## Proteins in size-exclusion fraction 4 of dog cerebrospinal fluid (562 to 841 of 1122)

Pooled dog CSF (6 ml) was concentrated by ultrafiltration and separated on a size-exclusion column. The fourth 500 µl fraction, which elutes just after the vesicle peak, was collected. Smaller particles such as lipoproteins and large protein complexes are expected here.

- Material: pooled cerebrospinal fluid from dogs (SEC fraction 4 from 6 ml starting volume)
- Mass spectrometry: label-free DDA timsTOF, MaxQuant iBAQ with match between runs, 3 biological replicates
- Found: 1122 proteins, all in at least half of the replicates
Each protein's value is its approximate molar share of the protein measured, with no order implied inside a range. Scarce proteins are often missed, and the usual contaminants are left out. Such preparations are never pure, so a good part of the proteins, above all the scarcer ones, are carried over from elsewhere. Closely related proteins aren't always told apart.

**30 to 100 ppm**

| gene | protein name |
| --- | --- |
| TNFSF13 | TNF superfamily member 13 |

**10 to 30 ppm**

| gene | protein |
| --- | --- |
| A0A5F4D572 | Ig-like domain-containing protein |
| A0A5F4DJC7 | Ig-like domain-containing protein |
| ABHD14B | Abhydrolase domain containing 14B |
| ACE | Angiotensin-converting enzyme |
| ADAM15 | ADAM metallopeptidase domain 15 |
| ADAM22 | ADAM metallopeptidase domain 22 |
| ADGRE5 | Adhesion G protein-coupled receptor E5 |
| ADGRV1 | Adhesion G protein-coupled receptor V1 |
| AKR1B1 | Aldo_ket_red domain-containing protein |
| ALDOC | Fructose-bisphosphate aldolase |
| AMOTL2 | Angiomotin like 2 |
| ANPEP | Aminopeptidase N |
| ANTXR1 | ANTXR cell adhesion molecule 1 |
| ANTXR2 | Anthrax toxin receptor |
| AOC3 | Amine oxidase |
| AQP1 | Aquaporin-1 |
| ARF6 | ADP ribosylation factor 6 |
| ARG1 | Arginase |
| ARPC4 | Actin-related protein 2/3 complex subunit 4 |
| ASAH1 | N-acylsphingosine amidohydrolase 1 |
| ATOX1 | Copper transport protein ATOX1 |
| ATP2B2 | Calcium-transporting ATPase |
| AZGP1 | Alpha-2-glycoprotein 1, zinc-binding |
| B3GNT2 | Hexosyltransferase |
| BASP1 | Brain abundant membrane attached signal protein 1 |
| BCAM | Basal cell adhesion molecule |
| BSG | Basigin |
| BST2 | Bone marrow stromal antigen 2 type 2 |
| C1QL1 | Complement C1q like 1 |
| CA4 | Carbonic anhydrase |
| CADM1 | Cell adhesion molecule 1 |
| CADM3 | Cell adhesion molecule 3 |
| CAT | Catalase |
| CBLN1 | Cerebellin 1 precursor |
| CCN2 | Cellular communication network factor 2 |
| CCT2 | CCT-beta |
| CCT3 | T-complex protein 1 subunit gamma |
| CD163 | Scavenger receptor cysteine-rich type 1 protein M130 |
| CD86 | CD86 molecule |
| CDH5 | Cadherin-5 |
| CEMIP | Hyaluronoglucosaminidase |
| CHODL | Chondrolectin |
| CHRDL1 | Chordin like 1 |
| CHST3 | Sulfotransferase |
| CLEC11A | C-type lectin domain containing 11A |
| CLIC1 | Chloride intracellular channel protein |
| CNTN6 | Contactin 6 |
| COL14A1 | Collagen type XIV alpha 1 chain |
| COL16A1 | Collagen type XVI alpha 1 chain |
| COL5A1 | Collagen type V alpha 1 chain |
| COL5A2 | Collagen type V alpha 2 chain |
| COLEC12 | Collectin-12 |
| CPN1 | Carboxypeptidase N subunit 1 |
| CPXM2 | Carboxypeptidase X, M14 family member 2 |
| CRABP2 | Cellular retinoic acid binding protein 2 |
| CSTB | Cystatin B |
| CTSA | Carboxypeptidase |
| CTSF | Cathepsin F |
| D5G335 | Apolipoprotein E4 |
| DLA-DRA | Ig-like domain-containing protein |
| DNAJC3 | Uncharacterized protein |
| DNASE1L1 | Deoxyribonuclease |
| DNASE2 | Deoxyribonuclease II |
| DPYSL2 | Dihydropyrimidinase-related protein 2 |
| DSP | Desmoplakin |
| DYNLL2 | Dynein light chain |
| EEF2 | Eukaryotic translation elongation factor 2 |
| EHD1 | EH domain containing 1 |
| ENPP6 | Choline-specific glycerophosphodiester phosphodiesterase |
| ENTPD6 | Ectonucleoside triphosphate diphosphohydrolase 6 |
| EPHA4 | Receptor protein-tyrosine kinase |
| F10 | Coagulation factor X |
| F11R | Junctional adhesion molecule 1 |
| F12 | Uncharacterized protein |
| F1PHL7 | IGv domain-containing protein |
| FABP4 | Adipocyte-type fatty acid-binding protein |
| FAT1 | FAT atypical cadherin 1 |
| FCGRT | Fc fragment of IgG receptor and transporter |
| FLNA | Filamin A |
| FSTL4 | Follistatin like 4 |
| GAL3ST4 | Galactose-3-O-sulfotransferase 4 |
| GALNT15 | Polypeptide N-acetylgalactosaminyltransferase |
| GDF11 | Growth differentiation factor 11 |
| GNAI3 | G protein subunit alpha i3 |
| GNAS | Guanine nucleotide-binding protein G(s) subunit alpha |
| GNB2 | G protein subunit beta 2 |
| GNPTAB | N-acetylglucosamine-1-phosphate transferase subunits alpha and beta |
| GNPTG | N-acetylglucosamine-1-phosphate transferase subunit gamma |
| GPI | Glucose-6-phosphate isomerase |
| GPRC5B | G protein-coupled receptor class C group 5 member B |
| GSTO1 | Glutathione-dependent dehydroascorbate reductase |
| GYG1 | Glycogenin 1 |
| HABP2 | Hyaluronan binding protein 2 |
| HAL | Histidine ammonia-lyase |
| HEG1 | Heart development protein with EGF like domains 1 |
| HEXB | Beta-N-acetylhexosaminidase |
| HMCN2 | Uncharacterized protein |
| HSPA1 | Heat shock 70 kDa protein 1 |
| HSPB1 | Heat shock protein beta-1 |
| HTRA1 | HtrA serine peptidase 1 |
| ICAM1 | Intercellular adhesion molecule 1 |
| IGFBP5 | Insulin-like growth factor-binding protein 5 |
| IGSF8 | Immunoglobulin superfamily member 8 |
| IQGAP1 | IQ motif containing GTPase activating protein 1 |
| ITM2B | Integral membrane protein 2 |
| J9P9F2 | CaMKII_AD domain-containing protein |
| KCTD12 | Potassium channel tetramerization domain containing 12 |
| KIAA0319L | KIAA0319 like |
| KIAA1549 |  |
| KIAA1549L | KIAA1549 like |
| KIF3A | Kinesin-like protein |
| LAMP2 | Lysosomal associated membrane protein 2 |
| LCP1 | Lymphocyte cytosolic protein 1 |
| LDHA | L-lactate dehydrogenase |
| LIN7C | Uncharacterized protein |
| LIPA | Lipase |
| LMAN2 | Vesicular integral-membrane protein VIP36 |
| LOC489647 | Uncharacterized protein |
| LOC491817 | Uncharacterized protein |
| LOC607889 | UBC core domain-containing protein |
| LOC609365 | Uncharacterized protein |
| LPL | Lipoprotein lipase |
| LTBP2 | Latent transforming growth factor beta binding protein 2 |
| LY6H | Lymphocyte antigen 6 family member H |
| LZTFL1 | Leucine zipper transcription factor-like protein 1 |
| MARCKS | Uncharacterized protein |
| MFRP | Uncharacterized protein |
| MGAT1 | Alpha-1,3-mannosyl-glycoprotein 2-beta-N-acetylglucosaminyltransferase |
| MINPP1 | Multiple inositol-polyphosphate phosphatase 1 |
| MMP19 | Matrix metallopeptidase 19 |
| MOG | Myelin oligodendrocyte glycoprotein |
| MSN | Moesin |
| MYH11 | Myosin heavy chain 11 |
| MYH9 | Myosin-9 |
| NBL1 | NBL1, DAN family BMP antagonist |
| NDRG2 | Protein NDRG2 |
| NEGR1 | Neuronal growth regulator 1 |
| NEO1 | Neogenin 1 |
| NME2 | Nucleoside diphosphate kinase B |
| NOTCH1 | Neurogenic locus notch homolog protein 1 |
| NPTX2 | Neuronal pentraxin 2 |
| NPTXR | Uncharacterized protein |
| OPCML | Opioid binding protein/cell adhesion molecule like |
| PCDHGB5 | Protocadherin gamma subfamily B, 5 |
| PCDHGC3 | Uncharacterized protein |
| PDCD6IP | Programmed cell death 6 interacting protein |
| PDGFRB | Platelet-derived growth factor receptor beta |
| PENK | Leu-enkephalin |
| PGD | 6-phosphogluconate dehydrogenase, decarboxylating |
| PGM1 | Phosphoglucomutase 1 |
| PIK3IP1 | Phosphoinositide-3-kinase interacting protein 1 |
| PKD1 | Polycystin 1 |
| PLA1A | Phospholipase A1 member A |
| PLBD1 | Phospholipase B-like |
| PLOD2 | Procollagen-lysine,2-oxoglutarate 5-dioxygenase 2 |
| PLSCR3 | Phospholipid scramblase |
| PNP | Purine nucleoside phosphorylase |
| PODN | Podocan |
| ppt1 | Palmitoyl-protein hydrolase 1 |
| PRCP | Prolylcarboxypeptidase |
| PRDX2 | Peroxiredoxin 2 |
| PRDX3 | Thioredoxin domain-containing protein |
| PRKAR1A | Protein kinase cAMP-dependent type I regulatory subunit alpha |
| PROC | Vitamin K-dependent protein C |
| PRRT3 | Proline rich transmembrane protein 3 |
| PSMA1 | Proteasome subunit alpha type |
| PSMA3 | Proteasome subunit alpha type |
| PSMA5 | Proteasome subunit alpha type |
| PTN | Pleiotrophin |
| PTPRF | Protein-tyrosine-phosphatase |
| QDPR | Quinoid dihydropteridine reductase |
| RAB14 | Ras-related protein Rab-14 |
| RALB | Small monomeric GTPase |
| RAN | GTP-binding nuclear protein Ran |
| RETN | Resistin |
| RGMA | Repulsive guidance molecule BMP co-receptor a |
| RLBP1 | Retinaldehyde binding protein 1 |
| RPS8 | 40S ribosomal protein S8 |
| S100A1 | Protein S100 |
| S100A11 | Protein S100 |
| S100A13 | S100 calcium binding protein A13 |
| S100B | Protein S100 |
| SCG2 | Manserin |
| SCPEP1 | Carboxypeptidase |
| SELENOP | SelP_N domain-containing protein |
| SERPINA11 | Serpin family A member 11 |
| SERPINA7 | Serpin family A member 7 |
| SERPINB6 | Serpin family B member 6 |
| SIL1 | SIL1 nucleotide exchange factor |
| SLC20A2 | Phosphate transporter |
| SLC2A3 | Solute carrier family 2, facilitated glucose transporter member 3 |
| SLC44A2 | Solute carrier family 44 member 2 |
| SLC6A12 | Sodium- and chloride-dependent GABA transporter 2 |
| SLITRK1 | SLIT and NTRK like family member 1 |
| SORD | Sorbitol dehydrogenase |
| SPOCK3 | SPARC (osteonectin), cwcv and kazal like domains proteoglycan 3 |
| ST14 | ST14 transmembrane serine protease matriptase |
| ST3GAL6 | ST3 beta-galactoside alpha-2,3-sialyltransferase 6 |
| STAB1 | Stabilin 1 |
| TAGLN2 | Transgelin |
| TCP1 | CCT-alpha |
| THBS3 | Thrombospondin 3 |
| TIMP1 | Metalloproteinase inhibitor 1 |
| TNFAIP6 | TNF alpha induced protein 6 |
| TNFSF12 | TNF_2 domain-containing protein |
| TPM2 | Tropomyosin 2 |
| UBA1 | Ubiquitin-activating enzyme E1 |
| VASN | Vasorin |
| VCL | Metavinculin |
| VGF | VGF nerve growth factor inducible |
| VSTM2A | V-set and transmembrane domain containing 2A |
| WBP2 | WW domain binding protein 2 |
| WNT4 | Protein Wnt |
| WNT5A | Protein Wnt |
| WNT6 | Protein Wnt |

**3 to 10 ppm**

| gene name | protein |
| --- | --- |
| ADGRB2 | Adhesion G protein-coupled receptor B2 |
| ADIN | Adiponectin N |
| ANXA7 | Annexin |
| ASPN | Asporin |
| CAB39L | Calcium binding protein 39 like |
| CAMK2A | Calcium/calmodulin-dependent protein kinase |
| CAMK2D | Calcium/calmodulin-dependent protein kinase |
| CAPZB | F-actin-capping protein subunit beta |
| CD48 | CD48 molecule |
| CDH4 | Cadherin 4 |
| CHST12 | Carbohydrate sulfotransferase |
| CKMT1A | Creatine kinase |
| CSF1R | Receptor protein-tyrosine kinase |
| CSRP1 | Cysteine and glycine rich protein 1 |
| CYRIB | CYFIP related Rac1 interactor B |
| DHH | Desert hedgehog signaling molecule |
| DHRS13 | Flotillin |
| DNER | Delta/notch like EGF repeat containing |
| DST | Dystonin |
| E2R5E9 | 5-hydroxyisourate hydrolase |
| EHD3 | EH domain containing 3 |
| FBXO2 | F-box protein 2 |
| FSCN1 | Fascin actin-bundling protein 1 |
| GALNT1 | Polypeptide N-acetylgalactosaminyltransferase |
| GNAQ | Guanine nucleotide-binding protein G(q) subunit alpha |
| GNB4 | G protein subunit beta 4 |
| HGFAC | Hepatocyte growth factor activator serine proteases |
| HSPA4 | Heat shock 70 kDa protein 4 |
| HYOU1 | Hypoxia up-regulated 1 |
| IDH1 | Isocitrate dehydrogenase |
| IDUA | Alpha-L-iduronidase |
| IFT20 | Intraflagellar transport 20 |
| IFT27 | Intraflagellar transport 27 |
| IL6ST | Interleukin 6 signal transducer |
| ITGAM | Integrin subunit alpha M |
| ITGBL1 | Integrin subunit beta like 1 |
| LAMA3 | Laminin subunit alpha 3 |
| LOC100687463 | C-type lectin domain-containing protein |
| LOC100855871 | Uncharacterized protein |
| LOC490399 | Uncharacterized protein |
| LYN | Tyrosine-protein kinase |
| MASP2 | Mannan binding lectin serine peptidase 2 |
| NAGA | Alpha-galactosidase |
| NXPH1 | Neurexophilin |
| OLFM1 | Olfactomedin 1 |
| PCDH1 | Protocadherin 1 |
| PCYOX1 | Prenylcysteine oxidase 1 |
| PEPD | Peptidase D |
| PI4KA | Phosphatidylinositol 4-kinase alpha |
| POF1B | POF1B actin binding protein |
| PRKCSH | Glucosidase 2 subunit beta |
| QPCT | Glutaminyl-peptide cyclotransferase |
| RIDA | 2-iminobutanoate/2-iminopropanoate deaminase |
| ROBO1 | Roundabout guidance receptor 1 |
| SDF4 | 45 kDa calcium-binding protein |
| SEMA3B | Semaphorin 3B |
| SLCO1A2 | Solute carrier organic anion transporter family member |
| SORL1 | Low-density lipoprotein receptor relative with 11 ligand-binding repeats |
| ST8SIA4 | ST8 alpha-N-acetyl-neuraminide alpha-2,8-sialyltransferase 4 |
| STIP1 | Stress induced phosphoprotein 1 |
| TKT | Transketolase |
| VAT1L | Vesicle amine transport 1 like |
| VIM | Vimentin |
| YES1 | Tyrosine-protein kinase Yes |